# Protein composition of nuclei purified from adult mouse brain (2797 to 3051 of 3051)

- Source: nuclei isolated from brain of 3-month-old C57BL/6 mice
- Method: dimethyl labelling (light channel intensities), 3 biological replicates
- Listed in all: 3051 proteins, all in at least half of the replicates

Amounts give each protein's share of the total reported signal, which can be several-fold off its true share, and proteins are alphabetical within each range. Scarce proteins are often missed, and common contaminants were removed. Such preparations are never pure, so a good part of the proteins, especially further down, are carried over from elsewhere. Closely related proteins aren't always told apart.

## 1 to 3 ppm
Symbol	Accession	Description	Usual location
Aar2	Q9D2V5	Protein AAR2 homolog	
Abcb7	Q61102	Iron-sulfur clusters transporter ABCB7, mitochondrial	mitochondrion
Abhd11	Q8K4F5	sn-1-specific diacylglycerol lipase ABHD11	mitochondrion
Abi1	Q8CBW3	Abl interactor 1	cytoplasm and nucleus
Acad9	Q8JZN5	Complex I assembly factor ACAD9, mitochondrial	mitochondrion
Acsf3	Q3URE1	Malonate--CoA ligase ACSF3, mitochondrial	mitochondrion
Adam22	Q9R1V6	Disintegrin and metalloproteinase domain-containing protein 22	cell membrane and cell projection
Adss1	P28650	Adenylosuccinate synthetase isozyme 1	cytoplasm and membrane
Ankhd1	E9Q1M6	Ankyrin repeat and KH domain containing 1	
Ankrd11	E9Q4F7	Ankyrin repeat domain-containing protein 11	nucleus
Anxa2	P07356	Annexin A2	secreted and extracellular space
Anxa7	Q07076	Annexin A7	
Arf4	P61750	ADP-ribosylation factor 4	Golgi and membrane
Arfgef3	Q3UGY8	Brefeldin A-inhibited guanine nucleotide-exchange protein 3	cytoplasmic vesicle and secretory vesicle
Arl1	P61211	ADP-ribosylation factor-like protein 1	Golgi and membrane
Arl3	Q9WUL7	ADP-ribosylation factor-like protein 3	Golgi and cytoplasm
Arxes2/Arxes1	C0HK80	Adipocyte-related X-chromosome expressed sequence 2	endoplasmic reticulum
Babam1	Q3UI43	BRISC and BRCA1-A complex member 1	cytoplasm and nucleus
Bckdhb	Q6P3A8	2-oxoisovalerate dehydrogenase subunit beta, mitochondrial	mitochondrion
Camkk2	Q8C078	Calcium/calmodulin-dependent protein kinase kinase 2	nucleus and cytoplasm
Cbx4	O55187	E3 SUMO-protein ligase CBX4	nucleus
Ccnl2	Q9JJA7	Cyclin-L2	nucleus and nucleoplasm
Cdc27	A2A6Q5	Cell division cycle protein 27 homolog	nucleus and cytoplasm
Cdc42bpa	Q3UU96	Serine/threonine-protein kinase MRCK alpha	cytoplasm and cell projection
Cep170b	Q80U49	Centrosomal protein of 170 kDa protein B	cytoplasm and cytoskeleton
Clstn1	Q9EPL2	Calsyntenin-1	postsynaptic cell membrane and endoplasmic reticulum
Cog2	Q921L5	Conserved oligomeric Golgi complex subunit 2	Golgi
Cops6	O88545	COP9 signalosome complex subunit 6	cytoplasm and nucleus
Cops7a	Q9CZ04	COP9 signalosome complex subunit 7a	cytoplasm and nucleus
Coq5	Q9CXI0	2-methoxy-6-polyprenyl-1,4-benzoquinol methylase, mitochondrial	mitochondrion
Coq6	Q8R1S0	Ubiquinone biosynthesis monooxygenase COQ6, mitochondrial	mitochondrion and Golgi
Coq7	P97478	NADPH-dependent 3-demethoxyubiquinone 3-hydroxylase, mitochondrial	mitochondrion
Coq8a	Q60936	Atypical kinase COQ8A, mitochondrial	mitochondrion
Cpd	O89001	Carboxypeptidase D	cell membrane
Cryzl2	Q3UNZ8	Quinone oxidoreductase-like protein 2	
Ctnna2	Q61301	Catenin alpha-2	cell membrane and cytoplasm
Cul2	Q9D4H8	Cullin-2	nucleus
Cul5	Q9D5V5	Cullin-5	nucleus
Cwc25	Q9DBF7	Pre-mRNA-splicing factor CWC25 homolog	nucleus
Cyfip1	Q7TMB8	Cytoplasmic FMR1-interacting protein 1	cytoplasm and perinuclear region
Cyp46a1	Q9WVK8	Cholesterol 24-hydroxylase	endoplasmic reticulum and microsome membrane
Cyth1/Cyth2/Cyth3	Q9QX11	Cytohesin-1	cell membrane and cytoplasm
Dcakd	Q8BHC4	Dephospho-CoA kinase domain-containing protein	
Dclk2	Q6PGN3	Serine/threonine-protein kinase DCLK2	cytoplasm and cytoskeleton
Dcun1d5	Q9CXV9	DCN1-like protein 5	nucleus and cytoplasm
Dlg1	Q811D0	Disks large homolog 1	cell membrane and basolateral cell membrane
Dnaja3	Q99M87	DnaJ homolog subfamily A member 3, mitochondrial	mitochondrion and cytoplasm
Dnm3	Q8BZ98	Dynamin-3	cytoplasm and cytoskeleton
Dock4	P59764	Dedicator of cytokinesis protein 4	cell membrane and cytoplasm
Dpf1	Q9QX66	Zinc finger protein neuro-d4	cytoplasm and nucleus
Dpp10	Q6NXK7	Inactive dipeptidyl peptidase 10	cell membrane
Drg2	Q9QXB9	Developmentally-regulated GTP-binding protein 2	nucleus and cytoplasm
E2f3	O35261	Transcription factor E2F3	nucleus
Ech1	O35459	Delta(3,5)-Delta(2,4)-dienoyl-CoA isomerase, mitochondrial	mitochondrion and peroxisome
Edem3	Q2HXL6	ER degradation-enhancing alpha-mannosidase-like protein 3	endoplasmic reticulum
Ehd3	Q9QXY6	EH domain-containing protein 3	recycling endosome membrane and cell membrane
Eif1b	Q9CXU9	Eukaryotic translation initiation factor 1b	
Elmo1	Q8BPU7	Engulfment and cell motility protein 1	cytoplasm and cell membrane
Elmo2	Q8BHL5	Engulfment and cell motility protein 2	cytoplasm and cytosol
Elp2	Q91WG4	Elongator complex protein 2	cytoplasm and nucleus
Emc4	Q9CZX9	ER membrane protein complex subunit 4	endoplasmic reticulum
Enox2	Q8R0Z2	Ecto-NOX disulfide-thiol exchanger 2	cell membrane and secreted
Ep300	B2RWS6	Histone acetyltransferase p300	cytoplasm and nucleus
Esyt1	Q3U7R1	Extended synaptotagmin-1	endoplasmic reticulum and cell membrane
Exoc4	O35382	Exocyst complex component 4	midbody and midbody ring
Exoc6b	A6H5Z3	Exocyst complex component 6B	
Fam32a	Q9CR80	Protein FAM32A	nucleus
Fat2	Q5F226	Protocadherin Fat 2	cell membrane and cell junction
Fbxo21	Q8VDH1	F-box only protein 21	
Fgg	Q8VCM7	Fibrinogen gamma chain	secreted
Fkbp5	Q64378	Peptidyl-prolyl cis-trans isomerase FKBP5	cytoplasm and nucleus
Flna	Q8BTM8	Filamin-A	cytoplasm and cell cortex
Flot2	Q60634	Flotillin-2	cell membrane and membrane
Fryl	F8VQ05	FRY like transcription coactivator	
Gabrd	P22933	Gamma-aminobutyric acid receptor subunit delta	cell membrane
Gars1	Q9CZD3	Glycine--tRNA ligase	cytoplasm and mitochondrion
Gcfc2	Q8BKT3	Intron Large complex component GCFC2	nucleus and nucleoplasm
Gemin2	Q9CQQ4	Gem-associated protein 2	nucleus and gem
Gigyf1	Q99MR1	GRB10-interacting GYF protein 1	
Glb1	P23780	Beta-galactosidase	lysosome
Golga3	P55937	Golgin subfamily A member 3	cytoplasm and Golgi
Gosr1	O88630	Golgi SNAP receptor complex member 1	Golgi
Grk6	O70293	G protein-coupled receptor kinase 6	membrane
Hcfc2	Q9D968	Host cell factor 2	cytoplasm and nucleus
Hebp1	Q9R257	Heme-binding protein 1	cytoplasm
Heca	Q3V1N5	Hdc homolog, cell cycle regulator	
Hltf	Q6PCN7	Helicase-like transcription factor	cytoplasm and nucleus
Huwe1	Q7TMY8	E3 ubiquitin-protein ligase HUWE1	cytoplasm and nucleus
Ift27	Q9D0P8	Intraflagellar transport protein 27 homolog	cell projection and cilium
Ilvbl	Q8BU33	2-hydroxyacyl-CoA lyase 2	endoplasmic reticulum
Inf2	Q0GNC1	Inverted formin-2	cytoplasm and perinuclear region
Ipo9	Q91YE6	Importin-9	cytoplasm and nucleus
Itgav	P43406	Integrin alpha-V	cell membrane and cell junction
Jup	Q02257	Junction plakoglobin	cell junction and adherens junction
Kdm1b	Q8CIG3	Lysine-specific histone demethylase 1B	nucleus and chromosome
Kmt2b	O08550	Histone-lysine N-methyltransferase 2B	nucleus
Lypla2	Q9WTL7	Acyl-protein thioesterase 2	cytoplasm
Matk	P41242	Megakaryocyte-associated tyrosine-protein kinase	cytoplasm and membrane
Med13l	Q6JPI3	Mediator of RNA polymerase II transcription subunit 13-like	nucleus
Med26	Q7TN02	Mediator of RNA polymerase II transcription subunit 26	nucleus
Med28	Q920D3	Mediator of RNA polymerase II transcription subunit 28	nucleus and cytoplasm
Mfn2	Q80U63	Mitofusin-2	mitochondrion
Mkln1	O89050	Muskelin	cytoplasm and cytosol
Mms19	Q9D071	MMS19 nucleotide excision repair protein homolog	nucleus and cytoplasm
Mob4	Q6PEB6	MOB-like protein phocein	cytoplasm and perinuclear region
Mon2	Q80TL7	Protein MON2 homolog	early endosome membrane
Mrps5	Q99N87	Small ribosomal subunit protein uS5m	mitochondrion
Mrrf	Q9D6S7	Ribosome-recycling factor, mitochondrial	mitochondrion
Mtch1	Q791T5	Mitochondrial carrier homolog 1	mitochondrion
Mtnd1	P03888	NADH-ubiquinone oxidoreductase chain 1	mitochondrion
Ncoa6	Q9JL19	Nuclear receptor coactivator 6	nucleus
Ncstn	P57716	Nicastrin	membrane and cytoplasmic vesicle membrane
Nlgn2/Nlgn4l	Q69ZK9	Neuroligin-2	cell membrane and postsynaptic cell membrane
Nop14	Q8R3N1	Nucleolar protein 14	nucleus and nucleolus
Nop53	Q8BK35	Ribosome biogenesis protein NOP53	nucleus and nucleolus
Nrbp1	Q99J45	Nuclear receptor-binding protein	cytoplasm and cell cortex
Nt5m	Q8VCE6	5'(3')-deoxyribonucleotidase, mitochondrial	mitochondrion
Olig1	Q9JKN5	Oligodendrocyte transcription factor 1	nucleus
Osbpl6	Q8BXR9	Oxysterol-binding protein-related protein 6	nucleus and cytoplasm
Pagr1a	Q99L02	PAXIP1-associated glutamate-rich protein 1A	nucleus
Pam16	Q9CQV1	Mitochondrial import inner membrane translocase subunit TIM16	mitochondrion
Pcna	P17918	Proliferating cell nuclear antigen	nucleus
Pdcd4	Q61823	Programmed cell death protein 4	nucleus and cytoplasm
Pdcd7	Q9WTY1	Programmed cell death protein 7	nucleus
Pdk1	Q8BFP9	[Pyruvate dehydrogenase (acetyl-transferring)] kinase isozyme 1, mitochondrial	mitochondrion
Pdk3	Q922H2	[Pyruvate dehydrogenase (acetyl-transferring)] kinase isozyme 3, mitochondrial	mitochondrion
Phpt1	Q9DAK9	14 kDa phosphohistidine phosphatase	cytoplasm
Pi4ka	E9Q3L2	Phosphatidylinositol 4-kinase alpha	cytoplasm and cell membrane
Pigu	Q8K358	GPI-anchor transamidase component PIGU	endoplasmic reticulum
Pknox2	Q8BG99	Homeobox protein PKNOX2	nucleus
Plin3	Q9DBG5	Perilipin-3	lipid droplet and endosome membrane
Plxna4/Plxna1	Q80UG2	Plexin-A4	cell membrane
Pno1	Q9CPS7	RNA-binding protein PNO1	nucleus and nucleolus
Pop1	Q9D4G5	Processing of precursor 1, ribonuclease P/MRP family, (S. cerevisiae)	
Pop4	Q9CR08	Ribonuclease P protein subunit p29	nucleus and nucleolus
Ppp1r9b	Q6R891	Neurabin-2	cytoplasm and cytoskeleton
Ppp2r5c	Q60996	Serine/threonine-protein phosphatase 2A 56 kDa regulatory subunit gamma isoform	nucleus and chromosome
Ppp4c	P97470	Serine/threonine-protein phosphatase 4 catalytic subunit	cytoplasm and nucleus
Prkce	P16054	Protein kinase C epsilon type	cytoplasm and cytoskeleton
Prune1	Q8BIW1	Exopolyphosphatase PRUNE1	cytoplasm and nucleus
Ptcd3	Q14C51	Small ribosomal subunit protein mS39	mitochondrion
Rab11fip5	Q8R361	Rab11 family-interacting protein 5	cytoplasm and recycling endosome membrane
Rab3b	Q9CZT8	Ras-related protein Rab-3B	cell membrane and Golgi
Rap2b/Rap2a/Rap2c	P61226	Ras-related protein Rap-2b	recycling endosome membrane
Rc3h1	Q4VGL6	Roquin-1	cytoplasm and p-body
Reep2	Q8VCD6	Receptor expression-enhancing protein 2	membrane
Rhog	P84096	Rho-related GTP-binding protein RhoG	cell membrane
Rmdn1	Q9DCV4	Regulator of microtubule dynamics protein 1	cytoplasm and cytoskeleton
Rnf126	Q91YL2	E3 ubiquitin-protein ligase RNF126	cytoplasm and nucleus
Rtf2	Q99K95	Replication termination factor 2	chromosome
Rundc3a	O08576	RUN domain-containing protein 3A	
Sdr39u1	Q5M8N4	Epimerase family protein SDR39U1	
Sec16a	E9QAT4	Protein transport protein Sec16A	endoplasmic reticulum and Golgi
Sec23ip	Q6NZC7	SEC23-interacting protein	cytoplasmic vesicle and copii-coated vesicle membrane
Senp1	P59110	Sentrin-specific protease 1	nucleus and cytoplasm
Serpinh1	P19324	Serpin H1	endoplasmic reticulum
Setd3	Q91WC0	Actin-histidine N-methyltransferase	cytoplasm and nucleus
Sfr1	Q8BP27	Swi5-dependent recombination DNA repair protein 1 homolog	nucleus
Slc2a3	P32037	Solute carrier family 2, facilitated glucose transporter member 3	cell membrane and perikaryon
Slc8a2	Q8K596	Sodium/calcium exchanger 2	cell membrane and basolateral cell membrane
Smpd1	Q04519	Sphingomyelin phosphodiesterase	lysosome and lipid droplet
Sptbn4	E9PX29	Spectrin beta chain	
Srpra	Q9DBG7	Signal recognition particle receptor subunit alpha	endoplasmic reticulum
Syn3	Q8JZP2	Synapsin-3	cytoplasmic vesicle and secretory vesicle
Taco1	Q8K0Z7	Translational activator of cytochrome c oxidase 1	mitochondrion
Taf3	Q5HZG4	Transcription initiation factor TFIID subunit 3	nucleus
Tapt1	Q4VBD2	Transmembrane anterior posterior transformation protein 1	cytoplasm and cytoskeleton
Tasor2	Q5DTT3	Protein TASOR 2	
Tfdp1	Q08639	Transcription factor Dp-1	nucleus and cytoplasm
Timm50	Q9D880	Mitochondrial import inner membrane translocase subunit TIM50	mitochondrion
Tln1	P26039	Talin-1	cell projection and ruffle membrane
Tmem209	Q8BRG8	Transmembrane protein 209	membrane and nucleus
Tprg1l	Q9DBS2	Tumor protein p63-regulated gene 1-like protein	cytoplasmic vesicle and secretory vesicle
Trpm3	J9SQF3	Transient receptor potential cation channel subfamily M member 3	cell membrane
Tsg101	Q61187	Tumor susceptibility gene 101 protein	cytoplasm and early endosome membrane
Tstd3	Q9D0B5	Thiosulfate sulfurtransferase/rhodanese-like domain-containing protein 3	
Ttc5	Q99LG4	Tetratricopeptide repeat protein 5	nucleus and cytoplasm
Ttr	P07309	Transthyretin	secreted
Tubg2/Tubg1	Q8VCK3	Tubulin gamma-2 chain	cytoplasm and cytoskeleton
Ubap2	Q91VX2	Ubiquitin-associated protein 2	nucleus and chromosome
Ube3c	Q80U95	Ubiquitin-protein ligase E3C	
Unk	Q8BL48	RING finger protein unkempt homolog	cytoplasm
Usp47	Q8BY87	Ubiquitin carboxyl-terminal hydrolase 47	cytoplasm
Vps26a	P40336	Vacuolar protein sorting-associated protein 26A	cytoplasm and endosome membrane
Vps52	Q8C754	Vacuolar protein sorting-associated protein 52 homolog	Golgi and endosome membrane
Vta1	Q9CR26	Vacuolar protein sorting-associated protein VTA1 homolog	cytoplasm and endosome membrane
Wdr13	Q91V09	WD repeat-containing protein 13	nucleus
Wdr45	Q91VM3	WD repeat domain phosphoinositide-interacting protein 4	preautophagosomal structure and cytoplasm
Wdr7	Q920I9	WD repeat-containing protein 7	
Wdr77	Q99J09	Methylosome protein WDR77	nucleus and cytoplasm
Wfs1	P56695	Wolframin	endoplasmic reticulum and cytoplasmic vesicle
Xrcc4	Q924T3	DNA repair protein XRCC4	nucleus and chromosome
Znf598	Q80YR4	E3 ubiquitin-protein ligase ZNF598	cytoplasm and cytosol

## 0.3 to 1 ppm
Gene name	Protein id	Protein name	Usual location
Abhd14b	Q8VCR7	Putative protein-lysine deacylase ABHD14B	cytoplasm and nucleus
Adgrl1	Q80TR1	Adhesion G protein-coupled receptor L1	cell membrane and cell projection
Ap3b1	Q9Z1T1	AP-3 complex subunit beta-1	cytoplasmic vesicle and clathrin-coated vesicle membrane
Arfrp1	Q8BXL7	ADP-ribosylation factor-related protein 1	Golgi
Arhgap44	Q5SSM3	Rho GTPase-activating protein 44	cell projection and dendritic spine
Armcx4	E9PWM3	Armadillo repeat containing, X-linked 4	
Atat1	Q8K341	Alpha-tubulin N-acetyltransferase 1	cytoplasm and membrane
Bloc1s2	Q9CWG9	Biogenesis of lysosome-related organelles complex 1 subunit 2	cytoplasm and cytoskeleton
Brap	Q99MP8	BRCA1-associated protein	cytoplasm
C2cd4c	Q5HZI2	C2 calcium-dependent domain-containing protein 4C	
Cfap20	Q8BTU1	Cilia- and flagella-associated protein 20	nucleus and cytoplasm
Ctnnd1	P30999	Catenin delta-1	cell junction and adherens junction
Dcp1b	Q3U564	mRNA-decapping enzyme 1B	cytoplasm and nucleus
Ddx10	Q80Y44	Probable ATP-dependent RNA helicase DDX10	cytoplasm and nucleus
Dmwd	Q08274	Dystrophia myotonica WD repeat-containing protein	cytoplasm and nucleus
Dnajc11	Q5U458	DnaJ homolog subfamily C member 11	mitochondrion
Eif2ak2	Q03963	Interferon-induced, double-stranded RNA-activated protein kinase	cytoplasm and nucleus
Exoc3	Q6KAR6	Exocyst complex component 3	cytoplasm and perinuclear region
Fam114a2	Q8VE88	Protein FAM114A2	
Hbs1l	Q69ZS7	HBS1-like protein	cytoplasm
Kalrn	A2CG49	Kalirin	cytoplasm and cytoskeleton
Micu3	Q9CTY5	Calcium uptake protein 3, mitochondrial	mitochondrion
Mpc1	P63030	Mitochondrial pyruvate carrier 1	mitochondrion
Mpp3	O88910	MAGUK p55 subfamily member 3	apical cell membrane and cell membrane
Mrpl15	Q9CPR5	Large ribosomal subunit protein uL15m	mitochondrion
Necab1	Q8BG18	N-terminal EF-hand calcium-binding protein 1	cytoplasm
Noc3l	Q8VI84	Nucleolar complex protein 3 homolog	nucleus and nucleolus
Nol7	Q9D7Z3	U3 small nucleolar RNA-associated protein NOL7	nucleus and nucleolus
Nr4a3	Q9QZB6	Nuclear receptor subfamily 4 group A member 3	nucleus
Nrde2	Q80XC6	Nuclear exosome regulator NRDE2	nucleus and nucleolus
Ntmt1	Q8R2U4	N-terminal Xaa-Pro-Lys N-methyltransferase 1	nucleus
Ostf1	Q62422	Osteoclast-stimulating factor 1	cytoplasm
Padi2	Q08642	Protein-arginine deiminase type-2	cytoplasm
Pitpnc1	Q8K4R4	Cytoplasmic phosphatidylinositol transfer protein 1	cytoplasm and nucleus
Polr3a	B2RXC6	DNA-directed RNA polymerase	
Pomk	Q3TUA9	Protein O-mannose kinase	endoplasmic reticulum
Ppfia2	Q8BSS9	Liprin-alpha-2	cytoplasm and cell surface
Ppip5k2/Ppip5k1	Q6ZQB6	Inositol hexakisphosphate and diphosphoinositol-pentakisphosphate kinase 2	cytoplasm and cytosol
Prkci	Q62074	Protein kinase C iota type	cytoplasm and membrane
Psme3	P61290	Proteasome activator complex subunit 3	nucleus and cytoplasm
Rasgrf1	P27671	Ras-specific guanine nucleotide-releasing factor 1	
Rnh1	Q91VI7	Ribonuclease inhibitor	cytoplasm and nucleus
Sbf1	Q6ZPE2	Myotubularin-related protein 5	cytoplasm and perinuclear region
Selenot	P62342	Thioredoxin reductase-like selenoprotein T	endoplasmic reticulum
Sfxn1	Q99JR1	Sideroflexin-1	mitochondrion
Shoc2	O88520	Leucine-rich repeat protein SHOC-2	cytoplasm and nucleus
Smad2	Q62432	Mothers against decapentaplegic homolog 2	cytoplasm and nucleus
Smg7	Q5RJH6	Nonsense-mediated mRNA decay factor SMG7	cytoplasm and nucleus
Stx16	Q8BVI5	Syntaxin-16	Golgi
Tars2	Q3UQ84	Threonine--tRNA ligase, mitochondrial	mitochondrion
Tln2	Q71LX4	Talin-2	cytoplasm and cell junction
Tmem266	Q8BZB3	Transmembrane protein 266	cell projection and dendrite
Tnrc6c	Q3UHC0	Trinucleotide repeat-containing gene 6C protein	
Toe1	Q9D2E2	Target of EGR1 protein 1	nucleus and nucleolus
Ubn2	Q80WC1	Ubinuclein-2	
Ubr1	O70481	E3 ubiquitin-protein ligase UBR1	cytoplasm and cytosol
Uckl1	Q91YL3	Uridine-cytidine kinase-like 1	cytoplasm and nucleus
Usp19	Q3UJD6	Ubiquitin carboxyl-terminal hydrolase 19	endoplasmic reticulum
Vps53	Q8CCB4	Vacuolar protein sorting-associated protein 53 homolog	Golgi and endosome membrane
Znf746	Q3U133	Zinc finger protein 746	cytoplasm and nucleus
Zyg11b	Q3UFS0	Protein zyg-11 homolog B	

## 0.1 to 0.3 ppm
Gene name	Accession	Description	Usual location
Rapgef4	Q9EQZ6	Rap guanine nucleotide exchange factor 4	cytoplasm and membrane